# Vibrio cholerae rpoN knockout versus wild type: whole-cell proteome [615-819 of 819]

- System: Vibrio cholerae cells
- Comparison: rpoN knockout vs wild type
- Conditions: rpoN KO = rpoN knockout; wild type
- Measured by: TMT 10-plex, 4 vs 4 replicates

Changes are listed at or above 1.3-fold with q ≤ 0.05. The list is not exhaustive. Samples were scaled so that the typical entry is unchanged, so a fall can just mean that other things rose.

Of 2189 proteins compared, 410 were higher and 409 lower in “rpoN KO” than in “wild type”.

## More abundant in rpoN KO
gene name	protein	factor	replicates agreeing
VC_A0788	DnaJ-related protein	1.4-fold	4/4
VC_A0958	HTH cro/C1-type domain-containing protein	1.4-fold	4/4
VC_2111	FMN_red domain-containing protein	1.4-fold	4/4
VC_0330	Regulator of sigma D	1.4-fold	4/4
VC_A0106	Sel1 repeat family protein	1.4-fold	4/4
VC_A0954	Chemotaxis protein CheV, putative	1.4-fold	4/4
VC_2127	Flagellar protein FliL	1.4-fold	4/4
VC_1873	UPF0229 protein VC_1873	1.4-fold	4/4
VC_A0644	NADH oxidase, putative	1.4-fold	4/4
VC_2059	Purine-binding chemotaxis protein CheW	1.4-fold	4/4
VC_2047	Oxidoreductase, short-chain dehydrogenase/reductase family	1.4-fold	4/4
VC_0483	Oxidative stress defense protein	1.4-fold	4/4
ubiJ	Ubiquinone biosynthesis accessory factor UbiJ	1.4-fold	2/2
nqrD	Na(+)-translocating NADH-quinone reductase subunit D	1.4-fold	4/4
VC_A0210	3'3'-cGAMP-specific phosphodiesterase 2	1.4-fold	4/4
VC_A1029	Glycogen operon protein GlgX	1.4-fold	4/4
VC_1340	PrpE protein	1.4-fold	4/4
VC_2090	Succinate dehydrogenase hydrophobic membrane anchor subunit	1.4-fold	4/4
bolA	DNA-binding transcriptional regulator BolA	1.4-fold	4/4
VC_A0592	MutT/nudix family protein	1.4-fold	4/4
VC_0554	Protease, insulinase family/protease, insulinase family	1.4-fold	4/4
VC_2000	Glyceraldehyde-3-phosphate dehydrogenase	1.4-fold	4/4
VC_2750	GGDEF family protein	1.4-fold	4/4
VC_0575	Ubiquinol--cytochrome c reductase, cytochrome c1	1.4-fold	4/4
recD	RecBCD enzyme subunit RecD	1.4-fold	4/4
VC_1101	ABC transporter substrate-binding protein	1.4-fold	4/4
ihfB	Integration host factor subunit beta	1.4-fold	4/4
VC_1979	Deoxyguanosinetriphosphate triphosphohydrolase-like protein 1	1.4-fold	4/4
VC_2081	High-affinity zinc uptake system protein ZnuA	1.4-fold	4/4
VC_1863	Amino acid ABC transporter, periplasmic amino acid-binding protein	1.4-fold	4/4
VC_1600	DUF2726 domain-containing protein	1.4-fold	4/4
VC_A1085	Flagellar Assembly Protein A N-terminal region domain-containing protein	1.4-fold	4/4
fabV2	Enoyl-[acyl-carrier-protein] reductase [NADH] 2	1.4-fold	4/4
VC_A0781	Uncharacterized protein	1.4-fold	4/4
VC_1893	APH domain-containing protein	1.4-fold	4/4
VC_A0270	Serine-type D-Ala-D-Ala carboxypeptidase	1.4-fold	4/4
VC_A0148	TagA-related protein	1.4-fold	4/4
VC_0402	MSHA biogenesis protein MshL	1.4-fold	4/4
VC_1664	ABC transporter, periplasmic substrate-binding protein, putative	1.4-fold	4/4
VC_1964	Tim44 domain-containing protein	1.4-fold	4/4
maiA	Probable maleylacetoacetate isomerase	1.4-fold	4/4
VC_A1096	Chemotaxis protein CheY	1.4-fold	4/4
VC_1904	Leucine-responsive regulatory protein	1.4-fold	4/4
VC_A1075	PEGA domain-containing protein	1.4-fold	4/4
epsL	Type II secretion system protein L	1.4-fold	4/4
VC_0403	MSHA biogenesis protein MshM	1.4-fold	4/4
VC_A0862	Long-chain fatty acid transport protein	1.4-fold	4/4
luxO	Regulatory protein LuxO	1.4-fold	4/4
VC_1703	Uncharacterized protein	1.4-fold	4/4
thrB	Homoserine kinase	1.4-fold	4/4
fadA	3-ketoacyl-CoA thiolase	1.4-fold	4/4
VC_A0774	UDP-glucose 4-epimerase	1.4-fold	4/4
VC_2702	Transcriptional regulator, LuxR family	1.4-fold	4/4
VC_0992	Glutathione-regulated potassium-efflux system protein KefB, putative	1.4-fold	4/4
VC_A0562	Transcriptional activator HlyU	1.4-fold	2/2
VC_0784	Sodium/alanine symporter	1.4-fold	4/4
rpe	Ribulose-phosphate 3-epimerase	1.4-fold	4/4
cysD	Sulfate adenylyltransferase subunit 2	1.4-fold	4/4
luxP	Autoinducer 2-binding periplasmic protein LuxP	1.4-fold	4/4
VC_A0585	Glutathione S-transferase, putative	1.4-fold	4/4
VC_2033	Aldehyde-alcohol dehydrogenase	1.4-fold	4/4
VC_1977	Aspartate aminotransferase, putative	1.4-fold	4/4
VC_2094	Type II citrate synthase	1.4-fold	4/4
rpmE2	Large ribosomal subunit protein bL31B	1.4-fold	4/4
capV	cGAMP-activated phospholipase	1.4-fold	4/4
hutH	Histidine ammonia-lyase	1.3-fold	4/4
VC_1091	Oligopeptide ABC transporter, periplasmic oligopeptide-binding protein	1.3-fold	4/4
leuD	3-isopropylmalate dehydratase small subunit	1.3-fold	4/4
VC_1480	DUF3634 domain-containing protein	1.3-fold	4/4
matP	Macrodomain Ter protein	1.3-fold	4/4
apaG	Protein ApaG	1.3-fold	4/4
VC_1184	NifS-related protein	1.3-fold	4/4
VC_A0190	PAS domain-containing protein	1.3-fold	4/4
VC_2237	Membrane-bound lytic murein transglycosylase D	1.3-fold	4/4
fbpC	Fe(3+) ions import ATP-binding protein FbpC	1.3-fold	4/4
VC_A0439	Microcin immunity protein MccF	1.3-fold	4/4
VC_0672	Phosphoenolpyruvate--protein phosphotransferase	1.3-fold	4/4
cysN	Sulfate adenylyltransferase subunit 1	1.3-fold	4/4
VC_0728	PPK2 domain-containing protein	1.3-fold	4/4
grcA	Autonomous glycyl radical cofactor	1.3-fold	4/4
VC_1896	Lipoprotein	1.3-fold	4/4
VC_1444	Histidine kinase	1.3-fold	4/4
VC_A1041	Phosphomannomutase, putative	1.3-fold	4/4
ppk	Polyphosphate kinase	1.3-fold	4/4
VC_2340	HD-GYP domain-containing protein	1.3-fold	4/4
VC_A0159	Usp domain-containing protein	1.3-fold	4/4
cheR1	Chemotaxis protein methyltransferase 1	1.3-fold	4/4
argG	Argininosuccinate synthase	1.3-fold	4/4
VC_0317	N-acetyltransferase domain-containing protein	1.3-fold	2/2
VC_A0257	Sensor histidine kinase	1.3-fold	4/4
VC_A0971	DUF2850 domain-containing protein	1.3-fold	4/4
leuC	3-isopropylmalate dehydratase large subunit	1.3-fold	4/4
rmf	Ribosome modulation factor	1.3-fold	4/4
vdcA	Diguanylate cyclase VdcA	1.3-fold	4/4
argE	Acetylornithine deacetylase	1.3-fold	4/4
VC_A1055	Transcriptional regulator, LysR family	1.3-fold	4/4
VC_A1083	EAL domain-containing protein	1.3-fold	4/4
VC_2065	Chemotaxis protein CheY-3	1.3-fold	4/4
VC_1400	HEAT repeat domain-containing protein	1.3-fold	4/4
nrdR	Transcriptional repressor NrdR	1.3-fold	4/4
VC_1197	Chemotaxis protein CheX	1.3-fold	4/4
VC_1756	Periplasmic linker protein, putative	1.3-fold	4/4
VC_A0590	Peptide ABC transporter, permease protein, putative	1.3-fold	4/4

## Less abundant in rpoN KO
symbol	name	factor	replicates agreeing
VC_2435	ADP-ribose pyrophosphatase	1.4-fold	4/4
aspS	Aspartate--tRNA ligase	1.4-fold	4/4
VC_1200	Trypsin, putative	1.4-fold	4/4
rpsG	Small ribosomal subunit protein uS7	1.4-fold	4/4
rlmL	Ribosomal RNA large subunit methyltransferase K/L	1.4-fold	4/4
VC_1521	Histidine kinase	1.4-fold	4/4
rpmE	Large ribosomal subunit protein bL31	1.4-fold	4/4
deaD	ATP-dependent RNA helicase DeaD	1.4-fold	4/4
htpG	Chaperone protein HtpG	1.4-fold	4/4
dcuC	Probable anaerobic C4-dicarboxylate transporter DcuC	1.4-fold	2/2
mnmA	tRNA-specific 2-thiouridylase MnmA	1.4-fold	4/4
hisS	Histidine--tRNA ligase	1.4-fold	4/4
VC_1701	HotDog ACOT-type domain-containing protein	1.4-fold	2/2
VC_1621	Agglutination protein	1.4-fold	4/4
nqrB	Na(+)-translocating NADH-quinone reductase subunit B	1.4-fold	4/4
rplE	Large ribosomal subunit protein uL5	1.4-fold	4/4
VC_1217	N-acetyltransferase domain-containing protein	1.4-fold	4/4
srmB	ATP-dependent RNA helicase SrmB	1.4-fold	4/4
VC_2208	Flagellar protein FlgT	1.4-fold	4/4
VC_0170	Peptide ABC transporter, ATP-binding protein	1.4-fold	4/4
VC_1876	UPF0434 protein VC_1876	1.4-fold	4/4
carB	Carbamoyl phosphate synthase large chain	1.4-fold	4/4
VC_2485	Transcriptional regulator, LysR family	1.4-fold	4/4
rpmG	Large ribosomal subunit protein bL33	1.4-fold	4/4
VC_2497	Uncharacterized protein	1.4-fold	4/4
lepA	Elongation factor 4	1.4-fold	4/4
VC_2356	Sodium/alanine symporter	1.4-fold	4/4
VC_A0441	HNH endonuclease	1.4-fold	4/4
rnc	Ribonuclease 3	1.4-fold	4/4
VC_2716	S1 motif domain-containing protein	1.4-fold	4/4
ispG	4-hydroxy-3-methylbut-2-en-1-yl diphosphate synthase (flavodoxin)	1.4-fold	4/4
truD	tRNA pseudouridine synthase D	1.4-fold	4/4
VC_1859	Methyl-accepting chemotaxis protein	1.4-fold	4/4
proS	Proline--tRNA ligase	1.4-fold	4/4
kdsB	3-deoxy-manno-octulosonate cytidylyltransferase	1.4-fold	4/4
VC_0812	Helicase-related protein	1.4-fold	4/4
VC_A0176	Methyl-accepting chemotaxis protein	1.4-fold	4/4
trmL	tRNA (cytidine(34)-2'-O)-methyltransferase	1.4-fold	4/4
VC_2352	Nucleoside permease	1.4-fold	2/2
VC_0229	Lipopolysaccharide synthesis protein WavE	1.4-fold	4/4
VC_0355	YheO-like PAS domain protein	1.3-fold	4/4
VC_2176	UPF0162 protein VC_2176	1.3-fold	4/4
ileS	Isoleucine--tRNA ligase	1.3-fold	4/4
glnAv	Glutamine synthetase	1.3-fold	4/4
pth	Peptidyl-tRNA hydrolase	1.3-fold	4/4
VC_1866	Formate acetyltransferase	1.3-fold	4/4
VC_1679	Psp operon transcriptional activator	1.3-fold	4/4
rplX	Large ribosomal subunit protein uL24	1.3-fold	4/4
psd	Phosphatidylserine decarboxylase proenzyme	1.3-fold	4/4
gltX	Glutamate--tRNA ligase	1.3-fold	4/4
VC_2133	Flagellar M-ring protein	1.3-fold	4/4
argS	Arginine--tRNA ligase	1.3-fold	4/4
VC_1129	Inosine-guanosine kinase	1.3-fold	4/4
VC_2392	Mutator MutT protein	1.3-fold	4/4
VC_A0545	5`-nucleotidase, putative	1.3-fold	4/4
VC_A0849	Uncharacterized protein	1.3-fold	4/4
rpmI	Large ribosomal subunit protein bL35	1.3-fold	4/4
VC_2474	VisC protein	1.3-fold	4/4
rpsM	Small ribosomal subunit protein uS13	1.3-fold	4/4
murA	UDP-N-acetylglucosamine 1-carboxyvinyltransferase	1.3-fold	4/4
VC_A0052	IS1 family transposase	1.3-fold	4/4
VC_2286	Methyl-accepting chemotaxis protein	1.3-fold	4/4
rnhB	Ribonuclease HII	1.3-fold	4/4
VC_1268	L,D-TPase catalytic domain-containing protein	1.3-fold	4/4
VC_1555	YhcH/YjgK/YiaL family protein	1.3-fold	2/2
dnaE	DNA polymerase III subunit alpha	1.3-fold	4/4
VC_1377	Exonuclease domain-containing protein	1.3-fold	4/4
truB	tRNA pseudouridine synthase B	1.3-fold	4/4
leuS	Leucine--tRNA ligase	1.3-fold	4/4
purM	Phosphoribosylformylglycinamidine cyclo-ligase	1.3-fold	4/4
efp	Elongation factor P	1.3-fold	4/4
VC_A0637	Oxygen-insensitive NAD(P)H nitroreductase	1.3-fold	4/4
nagK	N-acetyl-D-glucosamine kinase	1.3-fold	4/4
VC_2373	Glutamate synthase, large subunit	1.3-fold	4/4
VC_0814	Transcriptional regulator, putative	1.3-fold	4/4
mukB	Chromosome partition protein MukB	1.3-fold	4/4
VC_0485	Pyruvate kinase	1.3-fold	4/4
VC_A0987	Phosphoenolpyruvate synthase	1.3-fold	4/4
cdgJ	Cyclic di-GMP phosphodiesterase CdgJ	1.3-fold	4/4
plsY	Glycerol-3-phosphate acyltransferase	1.3-fold	4/4
VC_2125	Flagellar motor switch protein FliN	1.3-fold	4/4
VC_1485	DUF3466 family protein	1.3-fold	4/4
folE	GTP cyclohydrolase 1	1.3-fold	4/4
VC_1849	Peptidyl-prolyl cis-trans isomerase	1.3-fold	4/4
VC_1431	DUF2987 domain-containing protein	1.3-fold	4/4
VC_0430	Immunogenic protein	1.3-fold	4/4
dnaJ	Chaperone protein DnaJ	1.3-fold	4/4
maeA	NAD-dependent malic enzyme	1.3-fold	4/4
VC_2203	Flagella basal body P-ring formation protein FlgA	1.3-fold	4/4
VC_0567	Z-ring associated protein G	1.3-fold	4/4
rimO	Ribosomal protein uS12 methylthiotransferase RimO	1.3-fold	4/4
yidC	Membrane protein insertase YidC	1.3-fold	4/4
rpsR	Small ribosomal subunit protein bS18	1.3-fold	4/4
VC_1050	Response regulator	1.3-fold	4/4
VC_0930	Hemolysin-related protein	1.3-fold	4/4
add	Adenosine deaminase	1.3-fold	4/4
VC_A0985	Oxidoreductase/iron-sulfur cluster-binding protein	1.3-fold	4/4
VC_1212	DNA polymerase	1.3-fold	4/4
ychF	Ribosome-binding ATPase YchF	1.3-fold	4/4
VC_2531	PTS system, nitrogen regulatory IIA component	1.3-fold	4/4
VC_1769	Site-specific DNA-methyltransferase (adenine-specific)	1.3-fold	4/4
rluD	Ribosomal large subunit pseudouridine synthase D	1.3-fold	4/4